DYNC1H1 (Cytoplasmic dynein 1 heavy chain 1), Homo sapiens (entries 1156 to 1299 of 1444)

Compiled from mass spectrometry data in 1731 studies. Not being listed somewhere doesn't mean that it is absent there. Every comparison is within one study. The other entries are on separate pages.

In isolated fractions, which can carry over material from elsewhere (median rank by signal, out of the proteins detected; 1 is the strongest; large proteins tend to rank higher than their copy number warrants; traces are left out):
- HS-5 cells, culture medium: #270 of 1900 (1 study)
- glomerulus, cellular fraction: #300 of 2300 (1 study)
- NGP cells, plasma membrane: #470 of 5500 (1 study)
- BLaER1 cells, chromatin: #450 of 4800 (1 study)
- OE21 cells, culture medium: #230 of 1200 (1 study)
- Man-13 embryonic stem cells, culture medium: #320 of 2300 (1 study)
- glioblastoma cells, mitochondria-associated membranes: #580 of 7500 (1 study)
- RKO cells, culture medium: #320 of 2200 (1 study)
- cardiac progenitor cells, extracellular vesicles: #220 of 1100 (1 study)
- saliva, extracellular vesicles: #240 of 1100 (1 study)
- A3.01 cells, extracellular vesicles: #200 of 770 (1 study)
- NCCIT cells, membranes: #420 of 3400 (1 study)
- hippocampus, RIPA buffer extract: #460 of 4200 (1 study)
- brain, extracellular vesicles: #360 of 2400 (2 studies, 190 to 530)
- lung adenocarcinoma cell lines, membranes: #340 of 2200 (1 study)
- BJ fibroblasts, protein aggregates: #280 of 1500 (1 study)
- T24 cells, extracellular matrix: #220 of 880 (1 study)
- HEK293F cells, cytosol: #400 of 2900 (1 study)
- SW480 cells, culture medium: #350 of 2200 (1 study)
- MIA PaCa-2 cells, culture medium: #380 of 2600 (2 studies, 320 to 440)
- AGS cells, extracellular vesicles (Homo sapiens with Helicobacter pylori): #300 of 1600 (1 study)
- frontal cortex, aggregate-depleted supernatant: #300 of 1500 (1 study)
- T128 cells, cell surface: #400 of 2800 (1 study)
- AGS cells, extracellular vesicles: #290 of 1400 (1 study)
- U937 cells, culture medium: #360 of 2100 (1 study)
- MDS-L cells, nucleus: #390 of 2400 (1 study)
- PLB-985 cells, extracellular vesicles: #310 of 1500 (1 study)
- endothelial cells, extracellular vesicles: #270 of 1100 (1 study)
- Jurkat cells, nucleus: #360 of 1900 (1 study)
- apoptotic bodies, extracellular vesicles: #390 of 2200 (1 study)
- retina, extracellular vesicles: #300 of 1300 (1 study)
- PLB-985 cells, extracellular vesicles (Homo sapiens with Aspergillus fumigatus): #320 of 1500 (1 study)
- MRC-5 cells, membranes: #360 of 1800 (2 studies, 81 to 630)
- bone marrow mesenchymal stem cells, culture medium: #250 of 870 (1 study)
- hippocampus, lysis buffer extract: #550 of 4300 (1 study)
- HL-60 cells, nucleus: #360 of 1900 (1 study)
- keratinocytes, culture medium: #340 of 1600 (1 study)
- amniotic fluid, extracellular vesicles: #550 of 4100 (2 studies, 500 to 600)
- 16HBE14o- cells, microvesicles: #530 of 3800 (1 study)
- fibroblasts, mitochondria-enriched membranes: #480 of 3100 (1 study)
- HEK293 cells, exported nanoparticle-condensate complexes: #440 of 2500 (1 study)
- aorta, heparin cation exchange peak: #380 of 1900 (1 study)
- blood plasma, depleted of abundant proteins: #500 of 3100 (2 studies, 85 to 920)
- A549 cells, late endosomes (Homo sapiens with Influenza A virus): #780 of 7200 (1 study)
- SH-SY5Y cells, extracellular neuromelanin-like granules: #400 of 1900 (1 study)
- MDA-MB-231 cells, cytosol: #600 of 4200 (1 study)
- MM.1S cells, cell surface: #520 of 2900 (1 study)
- A549 cells, early endosomes (Homo sapiens with Influenza A virus): #830 of 7400 (1 study)
- aorta, whole extract: #340 of 1200 (1 study)
- JEG-3 cells, extracellular vesicles (Homo sapiens with Zika virus): #390 of 1600 (1 study)
- NCI-H358 tumoroids, extracellular matrix extract: #490 of 2500 (1 study)
- dental pulp stem cells, culture medium: #470 of 2300 (1 study)
- NB-EBC1 cells, plasma membrane: #700 of 5000 (1 study)
- LS1034 cells, culture medium: #770 of 5700 (1 study)
- A549 cells, culture medium: #550 of 2900 (2 studies, 210 to 890)
- pancreatic ductal adenocarcinoma cells, secretome: #570 of 3100 (1 study)
- dermal fibroblasts, extracellular matrix: #390 of 1400 (1 study)
- MCF10A cells, extracellular vesicles: #470 of 2100 (1 study)
- P493-6 cells, membranes: #550 of 2700 (1 study)
- U2OS cells, nucleus: #580 of 3100 (1 study)
- RL95-2 cells, extracellular vesicles: #400 of 1400 (1 study)
- NBL-S cells, plasma membrane: #730 of 4800 (1 study)
- mesenchymal stromal cells, extracellular vesicles: #490 of 2200 (1 study)
- 16HBE14o- cells, microvesicles (Homo sapiens with Mycobacteroides abscessus): #710 of 4500 (1 study)
- myoblasts, membranes: #590 of 3000 (1 study)
- IMR-5 cells, plasma membrane: #730 of 4500 (1 study)
- MIA PaCa-2 cells, soluble fraction: #500 of 2000 (1 study)
- N/TERT keratinocytes, cell surface: #600 of 2800 (1 study)
- neuroblastoma xenograft, plasma membrane: #740 of 4300 (1 study)
- HEK293F cells, nucleus: #840 of 5100 (1 study)
- HT-29 cells, culture medium: #570 of 2200 (1 study)
- urine, extracellular vesicles: #500 of 1700 (1 study)
- C91/PL cells, virions (Homo sapiens with Human T-lymphotropic virus 1): #560 of 2100 (1 study)
- HEK293 cells, nucleoplasm: #720 of 3400 (1 study)
- IMR-90 cells, soluble fraction: #1100 of 7100 (1 study)
- fibroblasts, mitochondria: #610 of 2300 (1 study)
- kidney tubulointerstitium, cellular fraction: #560 of 2000 (1 study)
- lung, soluble fraction: #620 of 2300 (1 study)
- U2OS cells, mitochondria-enriched membranes: #830 of 3900 (1 study)
- HCT116 cells, culture medium: #660 of 2400 (1 study)
- SH-SY5Y cells, plasma membrane: #920 of 4600 (1 study)
- HD-MB03 cells, nucleus: #630 of 2200 (1 study)
- NLF cells, plasma membrane: #900 of 4300 (1 study)
- 3D bone model, culture medium: #670 of 2300 (1 study)
- rhabdomyosarcoma cells, membranes: #950 of 4500 (1 study)
- foreskin fibroblasts, nucleus: #960 of 4500 (1 study)
- SU-DHL-5 cells, chromatin: #850 of 3400 (1 study)
- HEK293 cells, chromatin: #1000 of 4500 (1 study)
- BEAS-2B cells, cytoplasm: #960 of 3800 (1 study)
- HEK293T cells, mitochondria: #840 of 2900 (1 study)
- HAP1 cells, mitochondria: #820 of 2700 (1 study)
- SK-N-BE(2)-C cells, plasma membrane: #1100 of 4900 (1 study)

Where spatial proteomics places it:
- dense cytosol: MRC-5 cells, fibroblasts
- cytosol, including cytoskeleton: HCC827 cells, MCF7 cells, NCI-H322 cells

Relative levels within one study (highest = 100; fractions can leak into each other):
- thyroid cancer cells 100, pleura cancer cell lines 84, kidney cancer cell lines 59, soft tissue cancer cell lines 57, down to autonomic ganglia cancer cell lines 29
- hepatic stellate cells 100, liver sinusoidal endothelial cells 89, Kupffer cells 44, hepatocytes 24
- foreskin fibroblasts 100, embryoid bodies 62, induced pluripotent stem cells 56
- KOPN-8 cells cell surface 100, BEL-1 cells cell surface 82, EBV B lymphoblastoid cells cell surface 59, TOM-1 cells cell surface 58, down to RS4;11 cells cell surface 39
- SET-2 cells 100, THP-1 cells 87, RS4;11 cells 83, KG-1 cells 80, down to SKM-1 cells 28
- SK-MEL-3 cells 100, G-361 cells 80, SH-4 cells 71, RPMI-7951 cells 66, down to A375 cells 37
- COR-L24 cells 100, TT cells 58, SU.86.86 cells 47, KYSE-270 cells 40
- foreskin fibroblasts 100, embryonic stem cells 55, 2102Ep cells 42
- SK-N-AS cells 100, CAL-33 cells 91, HEK293T cells 68, Jurkat cells 48
- RPE1 cells 100, HEK293T cells 59, U2OS cells 55, HCT116 cells 48
- SNU-387 cells 100, PLC/PRF/5 cells 84, Huh7 cells 79, SNU-182 cells 77, down to HuH-6 cells 38
- NCI-H2030 cells 100, BLM cells 77, SK-MEL-147 cells 67, LPS141 cells 64, down to A431 cells 30
- SW1990 cells 100, HPAC cells 77, PANC-1 cells 58, AsPC-1 cells 51, down to Panc 10.05 cells 45
- SNU-387 cells 100, PLC/PRF/5 cells 85, Huh7 cells 81, SNU-182 cells 78, down to Huh-6 cells 39
- SK-OV-3 cells 100, ES-2 cells 74, NIH:OVCAR-3 cells 72, KURAMOCHI cells 71, down to OVSAHO cells 46
- fractions of neural stem cells: cytosol 100, whole 84, nucleus 30
- fractions of MDA-MB-231 cells: small extracellular vesicles 100, blebbisomes 46, motile vesicles 33, large extracellular vesicles 19

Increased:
- TGS1 knockdown vs control shRNA, in human acute myeloid leukaemia cells: 1.6-fold (n=3)
- SARS-CoV-2 infection (24 h) vs mock, in human Calu-3 cells: 1.8-fold (n=3)
- day 43 vs day 0 of differentiation, in human cerebral organoids derived from stem cells: 1.5-fold (n=4)
- day 70 vs day 0 of differentiation, in human cerebral organoids derived from stem cells: 1.9-fold (n=4)
- day 120 vs day 0 of differentiation, in human cerebral organoids derived from stem cells: 2-fold (n=4)
- cortical organoids (IDMA medium) vs undifferentiated iPSCs, in 10-week cortical organoids differentiated from human induced pluripotent stem cells vs human induced pluripotent stem cells (UCLiOO017-A-1 line): 4.3-fold (n=3)
- cortical organoids (BrainPhys medium) vs undifferentiated iPSCs, in 10-week cortical organoids differentiated from human induced pluripotent stem cells vs human induced pluripotent stem cells (UCLiOO017-A-1 line): 3.4-fold (n=3)
- 14 days of differentiation (PBS) vs undifferentiated, in human neural stem cells differentiated in culture for 14 days vs human neural stem cells in culture: 1.7-fold (n=3)
- 60 days of differentiation vs undifferentiated stem cells, in human neocortex-derived neuroepithelial stem cell cultures: 1.7-fold (n=3)
- 90 days of differentiation vs undifferentiated stem cells, in human neocortex-derived neuroepithelial stem cell cultures: 1.7-fold (n=3)
- Barrett's esophagus vs normal esophagus, in esophageal biopsies from humans: 2.4-fold (n=5)
- V8 protease (24 h) vs vehicle control, in culture medium of human HaCaT keratinocytes: quantified only in V8 protease (n=5)
- formalin fixation vs fresh-frozen, 120 min heat incubation, in human HEK293 cells: 1.5-fold (n=4)
- MRPS31 knockout vs wild type, in human HEK293 cells: 1.6-fold (n=4)
- MG132 vs DMSO in cysteine-free medium, in human HEK293T cells: 2.2-fold (n=4)
- Ngn2-induced neurons (18 days) vs hiPSCs, in human hiPSC-derived Ngn2-induced neurons vs human hiPSCs: 4.2-fold (n=2)
- day 8 vs day 0 of neuronal differentiation, in H9 human embryonic stem cells differentiating into induced neurons by NGN2 induction: 1.7-fold (n=2)
- day 10 vs day 0 of neuronal differentiation, in H9 human embryonic stem cells differentiating into induced neurons by NGN2 induction: 2.2-fold (n=2)
- day 12 vs day 0 of neuronal differentiation, in H9 human embryonic stem cells differentiating into induced neurons by NGN2 induction: 1.9-fold (n=2)
- 9 days of differentiation vs undifferentiated iPSCs, in human iPSC-derived NGN2-induced glial-free excitatory neurons (igNeurons) differentiated from iPSCs: 4-fold (n=3)
- day 40 neurons vs undifferentiated iPSCs, in human iPSC-derived NGN2-induced glial-free excitatory neurons (igNeurons) differentiated from iPSCs: 3.4-fold (n=3)
- day 7 of neuronal induction vs undifferentiated iPSCs, in human iPSC-derived cells carrying doxycycline-inducible NGN2, cultured feeder-free: 5.1-fold (n=3)
- day 14 of neuronal induction vs undifferentiated iPSCs, in human iPSC-derived cells carrying doxycycline-inducible NGN2, cultured feeder-free: 4.6-fold (n=3)
- day 60 vs day 5 of maturation, wild type, in human iPSC-derived cardiomyocytes: 3.5-fold (n=3)
- day 60 vs day 5 of maturation, cTnC D65A mutant, in human iPSC-derived cardiomyocytes: 3.6-fold (n=3)
- day 3 of neuronal differentiation vs undifferentiated iPSCs, in human KOLF2.1J iPSCs differentiated into neurons in culture: 1.7-fold (n=5)
- day 7 of neuronal differentiation vs undifferentiated iPSCs, in human KOLF2.1J iPSCs differentiated into neurons in culture: 4.2-fold (n=5)
- day 10 of neuronal differentiation vs undifferentiated iPSCs, in human KOLF2.1J iPSCs differentiated into neurons in culture: 4.3-fold (n=5)
- day 14 of neuronal differentiation vs undifferentiated iPSCs, in human KOLF2.1J iPSCs differentiated into neurons in culture: 3.9-fold (n=5); this study has 2 more such comparisons
- day 3 vs day 0 of doxycycline-induced NGN3 differentiation, in human NGN3-inducible iPSC-derived neurons (NGN3m line) differentiated in culture: 2-fold (n=3)
- day 5 vs day 0 of doxycycline-induced NGN3 differentiation, in human NGN3-inducible iPSC-derived neurons (NGN3m line) differentiated in culture: 3.4-fold (n=3)
- day 5 vs day 3 of doxycycline-induced NGN3 differentiation, in human NGN3-inducible iPSC-derived neurons (NGN3m line) differentiated in culture: 1.6-fold (n=3)
- HSP90beta knockout vs empty vector, in human K562 cells: 1.5-fold (n=5)